== Trypanosoma cruzi CCT-theta (C4B63_63g16) ==

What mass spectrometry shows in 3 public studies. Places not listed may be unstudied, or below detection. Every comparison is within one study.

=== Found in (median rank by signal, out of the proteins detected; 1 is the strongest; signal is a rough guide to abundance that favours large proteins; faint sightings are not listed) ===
  cultured cells; rank 60 of 3200 (1 study)
  cultured cells (Trypanosoma cruzi with Rattus norvegicus); rank 180 of 3100 (1 study)
  trypomastigotes; rank 360 of 2300 (1 study)

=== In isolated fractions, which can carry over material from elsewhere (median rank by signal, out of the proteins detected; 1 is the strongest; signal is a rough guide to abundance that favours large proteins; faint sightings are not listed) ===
  cultured cells, soluble fraction; rank 120 of 2000 (1 study)

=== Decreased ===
  metacyclic trypomastigotes vs epimastigotes — Trypanosoma cruzi Sylvio X10 metacyclic trypomastigotes purified from culture vs Trypanosoma cruzi Sylvio X10 epimastigotes from axenic culture — 1.9-fold (n=4)
  amastigotes vs epimastigotes — Trypanosoma cruzi Sylvio X10 amastigotes purified from infected H9-C2 cardiomyocyte cultures vs Trypanosoma cruzi Sylvio X10 epimastigotes from axenic culture — 1.7-fold (n=4)